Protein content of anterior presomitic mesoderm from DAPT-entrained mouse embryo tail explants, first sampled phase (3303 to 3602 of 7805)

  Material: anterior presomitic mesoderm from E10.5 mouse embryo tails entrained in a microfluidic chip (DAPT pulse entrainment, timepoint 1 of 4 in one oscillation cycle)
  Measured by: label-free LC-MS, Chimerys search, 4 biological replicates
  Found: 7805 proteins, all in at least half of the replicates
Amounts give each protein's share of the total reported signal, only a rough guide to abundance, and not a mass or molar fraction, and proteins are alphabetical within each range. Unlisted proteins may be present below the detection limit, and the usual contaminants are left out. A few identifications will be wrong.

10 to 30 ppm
  Abhd10 (Palmitoyl-protein thioesterase ABHD10, mitochondrial)
  Abitram (Protein Abitram)
  Abr (Active breakpoint cluster region-related protein)
  Ahsa2 (Activator of 90 kDa heat shock protein ATPase homolog 2)
  Akap8l (A-kinase anchor protein 8-like)
  Akt2 (MCG22777, isoform CRA_a)
  Aldh3a2 (Aldehyde dehydrogenase)
  Aldh5a1 (Succinate-semialdehyde dehydrogenase, mitochondrial)
  Apmap (Adipocyte plasma membrane-associated protein)
  App (Amyloid-beta precursor protein)
  Arf6 (ADP-ribosylation factor 6)
  Arg1 (Arginase-1)
  Armcx4 (Armadillo repeat-containing, X-linked 4)
  Atad5 (ATPase family AAA domain-containing protein 5)
  Atg7 (Ubiquitin-like modifier-activating enzyme ATG7)
  Atp5mk (ATP synthase F(0) complex subunit k, mitochondrial)
  Atr (Serine/threonine-protein kinase ATR)
  Aurkb (Aurora kinase B)
  B3glct (Beta-1,3-glucosyltransferase)
  Bag5 (BAG family molecular chaperone regulator 5)
  Baz1a (Bromodomain adjacent to zinc finger domain protein 1A)
  Bcl7a (B-cell CLL/lymphoma 7 protein family member A)
  Bles03 (UPF0696 protein C11orf68 homolog)
  Bmp7 (Bone morphogenetic protein 7)
  Bnip1 (Vesicle transport protein SEC20)
  Brcc3 (Lys-63-specific deubiquitinase BRCC36)
  Brox (BRO1 domain-containing protein BROX)
  Ca13 (Carbonic anhydrase 13)
  Cbll1 (E3 ubiquitin-protein ligase Hakai)
  Cd63 (Tetraspanin)
  Cdc34 (Ubiquitin-conjugating enzyme E2 R1)
  Cdca7 (Cell division cycle-associated protein 7)
  Cdh3 (Cadherin-3)
  Cdkn1c (Cyclin-dependent kinase inhibitor 1C)
  Chchd4 (Mitochondrial intermembrane space import and assembly protein 40)
  Ckap2 (Cytoskeleton-associated protein 2)
  Clns1a (Chloride channel, nucleotide-sensitive, 1A)
  Clptm1 (Putative lipid scramblase CLPTM1)
  Cog3 (Conserved oligomeric Golgi complex subunit 3)
  Commd3 (COMM domain-containing protein 3)
  Cox17 (Cytochrome c oxidase copper chaperone)
  Cracd (Capping protein-inhibiting regulator of actin dynamics)
  Creb1 (CAMP response element binding protein)
  Crtap (Cartilage-associated protein)
  Cwc25 (Pre-mRNA-splicing factor CWC25 homolog)
  Cwc27 (Spliceosome-associated protein CWC27 homolog)
  Cyp20a1 (Cytochrome P450 20A1)
  Dennd4c (DENN domain-containing protein 4C)
  Dhcr24 (Delta(24)-sterol reductase)
  Dlgap4 (Disks large-associated protein 4)
  Dmac2l (ATP synthase subunit s, mitochondrial)
  Dnaaf9 (Dynein axonemal assembly factor 9)
  Dnajc17 (DnaJ homolog subfamily C member 17)
  Dr1 (Putative uncharacterized protein)
  Dync2h1 (Cytoplasmic dynein 2 heavy chain 1)
  Ech1 (Delta(3,5)-Delta(2,4)-dienoyl-CoA isomerase, mitochondrial)
  Egflam (Pikachurin)
  Egln1 (Egl nine homolog 1)
  Emc7 (RIKEN cDNA 2900064A13, isoform CRA_b)
  Eml1 (Echinoderm microtubule-associated protein-like 1)
  Epcam (Epithelial cell adhesion molecule)
  Ephb2 (Ephrin type-B receptor 2)
  Eral1 (GTPase Era, mitochondrial)
  Erbin (Erbb2 interacting protein)
  Eri1 (3'-5' exoribonuclease 1)
  Fam193b (Protein FAM193B)
  Fam98a (Protein FAM98A)
  Fanci (Fanconi anemia group I protein homolog)
  Fastkd2 (FAST kinase domain-containing protein 2, mitochondrial)
  Fsd1l (FSD1-like protein)
  Gbe1 (1,4-alpha-glucan-branching enzyme)
  Gcc1 (GRIP and coiled-coil domain-containing protein 1)
  Gcdh (Glutaryl-CoA dehydrogenase, mitochondrial)
  Gclm (Glutamate--cysteine ligase regulatory subunit)
  Gcsh (Glycine cleavage system H protein, mitochondrial)
  Gfm2 (Ribosome-releasing factor 2, mitochondrial)
  Git2 (ARF GTPase-activating protein GIT2)
  Glipr2 (Golgi-associated plant pathogenesis-related protein 1)
  Gm5814
  Gng5 (Guanine nucleotide-binding protein G(I)/G(S)/G(O) subunit gamma-5)
  Golga4 (Golgin subfamily A member 4)
  Golph3 (Golgi phosphoprotein 3)
  Gpc6 (Glypican 6)
  Gpx8 (Probable glutathione peroxidase 8)
  Gripap1 (GRIP1-associated protein 1)
  Gss (Glutathione synthetase)
  Haus4 (HAUS augmin-like complex subunit 4)
  Haus5 (HAUS augmin-like complex subunit 5)
  Hdhd2 (Haloacid dehalogenase-like hydrolase domain-containing protein 2)
  Hm13 (Signal peptide peptidase)
  Hoxc10 (Homeobox protein Hox-C10)
  Hoxc13 (Homeobox protein Hox-C13)
  Insr (Tyrosine-protein kinase receptor)
  Ints2 (Uncharacterized protein)
  Irf2bpl (Probable E3 ubiquitin-protein ligase IRF2BPL)
  Irf3 (Interferon regulatory factor 3, isoform CRA_a)
  Jmy (Junction-mediating and -regulatory protein)
  Kat8 (Histone acetyltransferase KAT8)
  Kctd12 (BTB/POZ domain-containing protein KCTD12)
  Kdm5a (Lysine-specific demethylase 5A)
  Khdc4 (KH homology domain-containing protein 4)
  Kif13b (Kinesin family member 13B)
  Kif20b (Kif20b protein)
  Kmt2b (Histone-lysine N-methyltransferase)
  Kri1 (Protein KRI1 homolog)
  Ksr1 (Kinase suppressor of Ras 1)
  Lamb2 (Laminin subunit beta-2)
  Limd1 (LIM domain-containing protein 1)
  Lnpk (Endoplasmic reticulum junction formation protein lunapark)
  Lonp2 (Lon protease homolog 2, peroxisomal)
  Lrch3 (DISP complex protein LRCH3)
  Maged1 (Putative uncharacterized protein)
  Marchf5 (E3 ubiquitin-protein ligase MARCHF5)
  Mbtd1 (MBT domain-containing protein 1)
  Mcts2 (Malignant T-cell-amplified sequence 2)
  Mcu (Calcium uniporter protein, mitochondrial)
  Meaf6 (Chromatin modification-related protein MEAF6)
  Med12 (Mediator of RNA polymerase II transcription subunit 12)
  Mios (GATOR2 complex protein MIOS)
  Mlst8 (Target of rapamycin complex subunit LST8)
  Mmp2 (Matrix metallopeptidase 2)
  Morf4l2 (Putative uncharacterized protein)
  Mphosph8 (M-phase phosphoprotein 8)
  Mrpl14 (Large ribosomal subunit protein uL14m)
  Mrpl21 (Large ribosomal subunit protein bL21m)
  Mrpl3 (Mitochondrial ribosomal protein L3)
  Mrpl38 (Large ribosomal subunit protein mL38)
  Mrpl43 (39S ribosomal protein L43, mitochondrial)
  Mrpl47 (Large ribosomal subunit protein uL29m)
  Mrps15 (Small ribosomal subunit protein uS15m)
  Mrps16 (Small ribosomal subunit protein bS16m)
  Myo6 (Unconventional myosin-VI)
  Nacc1 (Nucleus accumbens-associated protein 1)
  Nbas (Neuroblastoma-amplified sequence)
  Nbn (Nibrin)
  Ncapg2 (Condensin-2 complex subunit G2)
  Ndufa11 (NADH dehydrogenase [ubiquinone] 1 alpha subcomplex subunit 11)
  Ndufaf1 (Complex I intermediate-associated protein 30, mitochondrial)
  Ndufb8 (NADH dehydrogenase [ubiquinone] 1 beta subcomplex subunit 8, mitochondrial)
  Nelfcd (Negative elongation factor D)
  Nfu1 (NFU1 iron-sulfur cluster scaffold homolog, mitochondrial)
  Nfyc (Nuclear transcription factor Y subunit gamma)
  Noc4l (Nucleolar complex protein 4 homolog)
  Npc2 (Putative uncharacterized protein)
  Nsrp1 (Nuclear speckle splicing regulatory protein 1)
  Nubp2 (Cytosolic Fe-S cluster assembly factor NUBP2)
  Nudt14 (Uridine diphosphate glucose pyrophosphatase NUDT14)
  Nup210 (Nuclear pore membrane glycoprotein 210)
  Orc2 (Origin recognition complex, subunit 2-like (S. cerevisiae))
  Otud6b (OTU domain-containing protein 6B)
  Oxa1l (Putative uncharacterized protein)
  Pakap (Paralemmin A kinase anchor protein)
  Parp12 (Putative uncharacterized protein)
  Pask (PAS domain containing serine/threonine kinase)
  Pbx2 (Putative uncharacterized protein)
  Pcbd1 (Pterin-4-alpha-carbinolamine dehydratase)
  Pcdh19 (Protocadherin-19)
  Pde5a (cGMP-specific 3',5'-cyclic phosphodiesterase)
  Pdzrn3 (E3 ubiquitin-protein ligase PDZRN3)
  Pef1 (Peflin)
  Peg10 (Retrotransposon-derived protein PEG10)
  Pfn2 (Profilin-2)
  Phc1 (Polyhomeotic-like protein 1)
  Phf10 (PHD finger protein 10)
  Pigs (GPI-anchor transamidase component PIGS)
  Pih1d1 (PIH1 domain-containing protein 1)
  Plxnb1 (Plexin-B1)
  Pnisr (Arginine/serine-rich protein PNISR)
  Pnkp (Bifunctional polynucleotide phosphatase/kinase)
  Pno1 (RNA-binding protein PNO1)
  Polr1g (DNA-directed RNA polymerase I subunit RPA34)
  Polr2f (DNA-directed RNA polymerases I, II, and III subunit RPABC2)
  Polr3e (Putative uncharacterized protein)
  Ppp1r14b (Protein phosphatase 1 regulatory subunit 14B)
  Ppp2r5e (Serine/threonine-protein phosphatase 2A 56 kDa regulatory subunit epsilon isoform)
  Ppp3r1 (Calcineurin subunit B type 1)
  Preb (Prolactin regulatory element binding, isoform CRA_c)
  Prepl (Prolyl endopeptidase-like)
  Prkag1 (Putative uncharacterized protein)
  Prpf18 (Pre-mRNA-splicing factor 18)
  Prxl2a (Putative uncharacterized protein)
  Psmf1 (Uncharacterized protein)
  Ptpn13 (Protein tyrosine phosphatase, non-receptor type 13)
  Q61649 (Alpha-globin mRNA)
  Q6PIU9 (Uncharacterized protein FLJ45252 homolog)
  Q80X32 (UPF0461 protein C5orf24 homolog)
  QNG1 (Queuosine 5'-phosphate N-glycosylase/hydrolase)
  Qprt (Nicotinate-nucleotide pyrophosphorylase [carboxylating])
  Rab21 (MKIAA0118 protein)
  Rad1 (Cell cycle checkpoint protein RAD1)
  Ranbp9 (Ran-binding protein 9)
  Rars2 (Probable arginine--tRNA ligase, mitochondrial)
  Rasip1 (Ras interacting protein 1)
  Rbm34 (RNA-binding protein 34)
  Rbm42 (RNA-binding protein 42)
  Rbms1 (RNA-binding motif, single-stranded-interacting protein 1)
  Rdh13 (Retinol dehydrogenase 13)
  Reps1 (RalBP1-associated Eps domain-containing protein 1)
  Riok2 (Serine/threonine-protein kinase RIO2)
  Rnaset2b (Ribonuclease T2-B)
  Rnf31 (Putative Ariadne-like ubiquitin ligase PAUL)
  Rpe (Ribulose-phosphate 3-epimerase)
  Rptor (Putative uncharacterized protein)
  Rpusd2 (Pseudouridylate synthase RPUSD2)
  Rrp7a (Putative uncharacterized protein)
  Rwdd1 (RWD domain-containing protein 1)
  Sall3 (Sal-like protein 3)
  Sar1b (Small COPII coat GTPase SAR1B)
  Sccpdh (Saccharopine dehydrogenase-like oxidoreductase)
  Sdcbp (Syntenin-1)
  Sel1l (MKIAA4137 protein)
  Selenof (Selenoprotein F)
  Serpinc1 (Antithrombin)
  Sh3glb2 (Endophilin-B2)
  Sinhcaf (SIN3-HDAC complex-associated factor)
  Skic2 (Superkiller complex protein 2)
  Slc16a3 (Putative uncharacterized protein)
  Slit3 (Slit homolog 3 (Drosophila))
  Slx9 (Ribosome biogenesis protein SLX9 homolog)
  Smarcd3 (SWI/SNF-related matrix-associated actin-dependent regulator of chromatin subfamily D member 3)
  Smg8 (Nonsense-mediated mRNA decay factor SMG8)
  Smpd2 (Sphingomyelin phosphodiesterase 2)
  Snip1 (Smad nuclear-interacting protein 1)
  Snx17 (Sorting nexin-17)
  Snx9 (Sorting nexin)
  Sos1 (Son of sevenless homolog 1)
  Spcs3 (Signal peptidase complex subunit 3)
  Spta1 (Spectrin alpha chain, erythrocytic 1)
  Sqstm1 (Sequestosome-1)
  Sra1 (Steroid receptor RNA activator 1)
  Srek1 (Splicing regulatory glutamine/lysine-rich protein 1)
  Steep1 (STING ER exit protein)
  Stx12 (Syntaxin-12)
  Stx5 (Syntaxin-5)
  Stxbp2 (Putative uncharacterized protein)
  Stxbp3 (Syntaxin-binding protein 3)
  Sugp1 (SURP and G-patch domain-containing protein 1)
  Sumf2 (Inactive C-alpha-formylglycine-generating enzyme 2)
  Sun1 (SUN domain-containing protein 1)
  Syap1 (Synapse-associated protein 1)
  Syf2 (Pre-mRNA-splicing factor SYF2)
  Taco1 (Translational activator of cytochrome c oxidase 1)
  Taf6 (Transcription initiation factor TFIID subunit 6)
  Tagln (Transgelin)
  Tarbp1 (tRNA (guanosine(18)-2'-O)-methyltransferase TARBP1)
  Tbcc (Tubulin-specific chaperone C)
  Tbcel (Tubulin-specific chaperone cofactor E-like protein)
  Tbk1 (TANK-binding kinase 1)
  Tgs1 (Trimethylguanosine synthase)
  Timm10 (Mitochondrial import inner membrane translocase subunit Tim10)
  Timm23 (Mitochondrial import inner membrane translocase subunit TIM23)
  Tmem11 (Transmembrane protein 11, mitochondrial)
  Tmem209 (Transmembrane protein 209)
  Tmsb10 (Thymosin beta-10)
  Toe1 (Target of EGR1 protein 1)
  Tpp1 (Tripeptidyl-peptidase 1)
  Trim32 (E3 ubiquitin-protein ligase TRIM32)
  Trim9 (E3 ubiquitin-protein ligase TRIM9)
  Trip11 (Thyroid hormone receptor interactor 11)
  Trmt10c (tRNA methyltransferase 10 homolog C)
  Trp53bp2 (Transformation-related protein 53-binding protein 2)
  Tsc22d2 (TSC22 domain family protein 2)
  Tsr2 (Pre-rRNA-processing protein TSR2 homolog)
  Ttc27 (Tetratricopeptide repeat protein 27)
  Ttc3 (E3 ubiquitin-protein ligase TTC3)
  Ttc4 (Putative uncharacterized protein)
  Ttc5 (Tetratricopeptide repeat protein 5)
  Txnl4a (Thioredoxin-like protein 4A)
  Txnrd2 (Thioredoxin reductase 2, mitochondrial)
  Ube2g1 (Ubiquitin-conjugating enzyme E2 G1)
  Ube2h (Putative uncharacterized protein)
  Ube2v2 (Ubiquitin-conjugating enzyme E2 variant 2)
  Ubl7 (Putative uncharacterized protein)
  Ufm1 (Ubiquitin-fold modifier 1)
  Unc119 (Putative uncharacterized protein)
  Usp11 (Ubiquitin carboxyl-terminal hydrolase 11)
  Usp3 (Ubiquitin carboxyl-terminal hydrolase 3)
  Usp8 (Ubiquitin carboxyl-terminal hydrolase 8)
  Vamp3 (Vesicle-associated membrane protein 3)
  Vat1 (Putative uncharacterized protein)
  Vps33b (Vacuolar protein sorting-associated protein 33B)
  Vps4a (Putative uncharacterized protein)
  Vps51 (Vacuolar protein sorting-associated protein 51 homolog)
  Wasf1 (Actin-binding protein WASF1)
  Wasf2 (Actin-binding protein WASF2)
  Wdr45b (WD repeat domain phosphoinositide-interacting protein 3)
  Wdr55 (WD repeat-containing protein 55)
  Wipi2 (WD repeat domain phosphoinositide-interacting protein 2)
  Zfand6 (AN1-type zinc finger protein 6)
  Zfp111 (Zfp111 protein)
  Zfp148 (Zinc finger protein 148)
  Zfp334 (Zinc finger protein 334)
  Zfp36l1 (Putative uncharacterized protein)
  Zfp62 (Putative uncharacterized protein)
  Zfp706 (Zinc finger protein 706)
  Zkscan3 (Zinc finger protein with KRAB and SCAN domains 3)
  Znf568 (Zinc finger protein 568)
  Znf687 (Zinc finger protein 687)
  Zscan26 (Zinc finger and SCAN domain-containing protein 26)
  Zzef1 (Zinc finger ZZ-type and EF-hand domain-containing protein 1)